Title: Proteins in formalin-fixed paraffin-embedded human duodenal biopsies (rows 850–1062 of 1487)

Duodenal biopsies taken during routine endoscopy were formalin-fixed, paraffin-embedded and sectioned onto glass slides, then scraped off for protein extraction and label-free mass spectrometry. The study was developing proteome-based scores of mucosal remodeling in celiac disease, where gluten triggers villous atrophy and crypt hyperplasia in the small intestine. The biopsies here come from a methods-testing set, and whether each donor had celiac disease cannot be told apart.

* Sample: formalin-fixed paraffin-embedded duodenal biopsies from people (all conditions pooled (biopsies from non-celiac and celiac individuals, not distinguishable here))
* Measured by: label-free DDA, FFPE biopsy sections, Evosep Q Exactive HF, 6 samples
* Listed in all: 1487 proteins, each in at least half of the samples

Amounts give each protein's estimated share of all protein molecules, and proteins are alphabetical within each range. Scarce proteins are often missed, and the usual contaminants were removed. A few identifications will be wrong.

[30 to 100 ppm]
gene,name
ABHD11,sn-1-specific diacylglycerol lipase ABHD11
ACADSB,"Short/branched chain specific acyl-CoA dehydrogenase, mitochondrial"
ACTBL2,Beta-actin-like protein 2
ACTR1A,Alpha-centractin
ADD3,Gamma-adducin
ADH5,Alcohol dehydrogenase class-3
ADRM1,Proteasomal ubiquitin receptor ADRM1
ADSS2,Adenylosuccinate synthetase isozyme 2
AFG3L2,Mitochondrial inner membrane m-AAA protease component AFG3L2
AHNAK,Neuroblast differentiation-associated protein AHNAK
ALDH16A1,Aldehyde dehydrogenase family 16 member A1
ALDH6A1,"Methylmalonate-semialdehyde/malonate-semialdehyde dehydrogenase [acylating], mitochondrial"
ANXA7,Annexin A7
AP1B1,AP-1 complex subunit beta-1
AP1G1,AP-1 complex subunit gamma-1
API5,Apoptosis inhibitor 5
APMAP,Adipocyte plasma membrane-associated protein
ARFIP1,Arfaptin-1
ARHGAP1,Rho GTPase-activating protein 1
ARHGDIB,Rho GDP-dissociation inhibitor 2
ATP1B3,Sodium/potassium-transporting ATPase subunit beta-3
ATP2A2,Sarcoplasmic/endoplasmic reticulum calcium ATPase 2
ATP5MK,"ATP synthase F(0) complex subunit k, mitochondrial"
ATP6V1G1,V-type proton ATPase subunit G 1
BCAP31,B-cell receptor-associated protein 31
C11orf54,Ester hydrolase C11orf54
C1QC,Complement C1q subcomponent subunit C
C3,Complement C3
CAB39,Calcium-binding protein 39
CALU,Calumenin
CAND1,Cullin-associated NEDD8-dissociated protein 1
CAPN2,Calpain-2 catalytic subunit
CAV1,Caveolin-1
CBX3,Chromobox protein homolog 3
CCAR2,Cell cycle and apoptosis regulator protein 2
CCDC124,Coiled-coil domain-containing protein 124
CCDC47,PAT complex subunit CCDC47
CNN3,Calponin-3
CNPY2,Protein canopy homolog 2
COL4A2,Collagen alpha-2(IV) chain
COPB1,Coatomer subunit beta
COPE,Coatomer subunit epsilon
CORO1C,Coronin-1C
CPT2,"Carnitine O-palmitoyltransferase 2, mitochondrial"
CRYAB,Alpha-crystallin B chain
CSNK2A1/CSNK2A3,Casein kinase II subunit alpha
CTTN,Src substrate cortactin
CYB5B,Cytochrome b5 type B
CYRIB,CYFIP-related Rac1 interactor B
DBNL,Drebrin-like protein
DDC,Aromatic-L-amino-acid decarboxylase
DDI2,Protein DDI1 homolog 2
DDRGK1,DDRGK domain-containing protein 1
DHRS7,Dehydrogenase/reductase SDR family member 7
DNAJB1,DnaJ homolog subfamily B member 1
DNPEP,Aspartyl aminopeptidase
DOLPP1,Dolichyldiphosphatase 1
DPP4,Dipeptidyl peptidase 4
DPYSL3,Dihydropyrimidinase-related protein 3
DSP,Desmoplakin
DYNC1H1,Cytoplasmic dynein 1 heavy chain 1
ECHDC1,Ethylmalonyl-CoA decarboxylase
EHHADH,Peroxisomal bifunctional enzyme
EIF3CL/EIF3C,Eukaryotic translation initiation factor 3 subunit C-like protein
EIF4A3,Eukaryotic initiation factor 4A-III
ENO2,Gamma-enolase
ENTPD5,Nucleoside diphosphate phosphatase ENTPD5
ERGIC1,Endoplasmic reticulum-Golgi intermediate compartment protein 1
ERLIN2/ERLIN1,Erlin-2
ESD,S-formylglutathione hydrolase
ESYT1,Extended synaptotagmin-1
FARSB,Phenylalanine--tRNA ligase beta subunit
FBLN1,Fibulin-1
FIS1,Mitochondrial fission 1 protein
FN1,Fibronectin
G3BP1,Ras GTPase-activating protein-binding protein 1
GATM,"Glycine amidinotransferase, mitochondrial"
GET3,ATPase GET3
GGT5,Glutathione hydrolase 5 proenzyme
GIPC2,PDZ domain-containing protein GIPC2
GLRX3,Glutaredoxin-3
GMDS,"GDP-mannose 4,6 dehydratase"
GOLIM4,Golgi integral membrane protein 4
GOSR2,Golgi SNAP receptor complex member 2
HAAO,"3-hydroxyanthranilate 3,4-dioxygenase"
HACD3,Very-long-chain (3R)-3-hydroxyacyl-CoA dehydratase 3
HDLBP,Vigilin
HINT2,Adenosine 5'-monophosphoramidase HINT2
HKDC1,Hexokinase HKDC1
HMGN1,Non-histone chromosomal protein HMG-14
HNRNPL,Heterogeneous nuclear ribonucleoprotein L
HSDL2,Hydroxysteroid dehydrogenase-like protein 2
ISOC1,Isochorismatase domain-containing protein 1
IST1,IST1 homolog
JUP,Junction plakoglobin
KARS1,Lysine--tRNA ligase
KATNAL2,Katanin p60 ATPase-containing subunit A-like 2
LAMC1,Laminin subunit gamma-1
LAMP1,Lysosome-associated membrane glycoprotein 1
LAMTOR1,Ragulator complex protein LAMTOR1
LBR,Delta(14)-sterol reductase LBR
LPCAT3,Lysophospholipid acyltransferase 5
LPP,Lipoma-preferred partner
LRRC47,Leucine-rich repeat-containing protein 47
LSM8,U6 snRNA-associated Sm-like protein LSm8
LTA4H,Leukotriene A-4 hydrolase
MAP7,Ensconsin
MAPRE1,Microtubule-associated protein RP/EB family member 1
MARCKS,Myristoylated alanine-rich C-kinase substrate
MCU,"Calcium uniporter protein, mitochondrial"
MOGAT2,2-acylglycerol O-acyltransferase 2
MOGS,Mannosyl-oligosaccharide glucosidase
MPP1,55 kDa erythrocyte membrane protein
MRPL12,Large ribosomal subunit protein bL12m
MRPL17,Large ribosomal subunit protein bL17m
MRPL49,Large ribosomal subunit protein mL49
MRPS34,Small ribosomal subunit protein mS34
MT-ND4,NADH-ubiquinone oxidoreductase chain 4
MTAP,S-methyl-5'-thioadenosine phosphorylase
MTARC2,Mitochondrial amidoxime reducing component 2
MUC2,Mucin-2
NAP1L4,Nucleosome assembly protein 1-like 4
NIBAN2,Protein Niban 2
NUDT21,Cleavage and polyadenylation specificity factor subunit 5
OLA1,Obg-like ATPase 1
OSTF1,Osteoclast-stimulating factor 1
OXSR1,Serine/threonine-protein kinase OSR1
PARVA,Alpha-parvin
PCBD1,Pterin-4-alpha-carbinolamine dehydratase
PCK1,"Phosphoenolpyruvate carboxykinase, cytosolic [GTP]"
PCMT1,Protein-L-isoaspartate(D-aspartate) O-methyltransferase
PCNA,Proliferating cell nuclear antigen
PCYOX1,Prenylcysteine oxidase 1
PDHA1,"Pyruvate dehydrogenase E1 component subunit alpha, somatic form, mitochondrial"
PDXK,Pyridoxal kinase
PEF1,Peflin
PFKP,"ATP-dependent 6-phosphofructokinase, platelet type"
PGLS,6-phosphogluconolactonase
PICALM,Phosphatidylinositol-binding clathrin assembly protein
PLD3,5'-3' exonuclease PLD3
PNPO,Pyridoxine-5'-phosphate oxidase
PPP1CA,Serine/threonine-protein phosphatase PP1-alpha catalytic subunit
PPP3CA/PPP3CC/PPP3CB,Protein phosphatase 3 catalytic subunit alpha
PREP,Prolyl endopeptidase
PRKACB/PRKACA,cAMP-dependent protein kinase catalytic subunit beta
PRRC1,Protein PRRC1
PRXL2A,Peroxiredoxin-like 2A
PSAP,Prosaposin
PSMC1,26S proteasome regulatory subunit 4
PSMC4,26S proteasome regulatory subunit 6B
PSMC6,26S proteasome regulatory subunit 10B
PSMD14,26S proteasome non-ATPase regulatory subunit 14
PSMD5,26S proteasome non-ATPase regulatory subunit 5
PSMF1,Proteasome inhibitor PI31 subunit
PURA,Transcriptional activator protein Pur-alpha
RAB3D,Ras-related protein Rab-3D
RAB8B,Ras-related protein Rab-8B
RALA,Ras-related protein Ral-A
RARS1,"Arginine--tRNA ligase, cytoplasmic"
RBM39,RNA-binding protein 39
RRAS,Ras-related protein R-Ras
RTCB,RNA-splicing ligase RtcB homolog
RTRAF,"RNA transcription, translation and transport factor protein"
RUVBL2,RuvB-like 2
SARS1,"Serine--tRNA ligase, cytoplasmic"
SCAMP2,Secretory carrier-associated membrane protein 2
SCP2,Sterol carrier protein 2
SEC61A1/SEC61A2,Protein transport protein Sec61 subunit alpha isoform 1
SEPTIN11,Septin-11
SF3B3,Splicing factor 3B subunit 3
SHPK,Sedoheptulokinase
SLC12A2,Solute carrier family 12 member 2
SLC25A20,Mitochondrial carnitine/acylcarnitine carrier protein
SLC27A4,Long-chain fatty acid transport protein 4
SLC2A2,"Solute carrier family 2, facilitated glucose transporter member 2"
SLC39A14,Metal cation symporter ZIP14
SLC3A2,Amino acid transporter heavy chain SLC3A2
SNAP23,Synaptosomal-associated protein 23
SNRPF,Small nuclear ribonucleoprotein F
SNX2,Sorting nexin-2
SNX3,Sorting nexin-3
SNX5,Sorting nexin-5
SORBS1,Sorbin and SH3 domain-containing protein 1
SRPRB,Signal recognition particle receptor subunit beta
SRSF9,Serine/arginine-rich splicing factor 9
STAT1,Signal transducer and activator of transcription 1-alpha/beta
STT3B,Dolichyl-diphosphooligosaccharide--protein glycosyltransferase subunit STT3B
STX12,Syntaxin-12
SUCLG1,"Succinate--CoA ligase [ADP/GDP-forming] subunit alpha, mitochondrial"
SYNJ2BP,Synaptojanin-2-binding protein
TARDBP,TAR DNA-binding protein 43
TARS1,"Threonine--tRNA ligase 1, cytoplasmic"
TF,Serotransferrin
TFG,Protein TFG
TMED10,Transmembrane emp24 domain-containing protein 10
TMOD3,Tropomodulin-3
TNC,Tenascin
TP53I3,Quinone oxidoreductase PIG3
TPP1,Tripeptidyl-peptidase 1
TTR,Transthyretin
TUBB3,Tubulin beta-3 chain
TUBB6,Tubulin beta-6 chain
TWF1,Twinfilin-1
TWF2,Twinfilin-2
UFL1,E3 UFM1-protein ligase 1
UGGT1,UDP-glucose:glycoprotein glucosyltransferase 1
UGP2,UTP--glucose-1-phosphate uridylyltransferase
USP14,Ubiquitin carboxyl-terminal hydrolase 14
VAPB,Vesicle-associated membrane protein-associated protein B/C
VARS1,Valine--tRNA ligase
VAT1,Synaptic vesicle membrane protein VAT-1 homolog
VTN,Vitronectin
WARS1,"Tryptophan--tRNA ligase, cytoplasmic"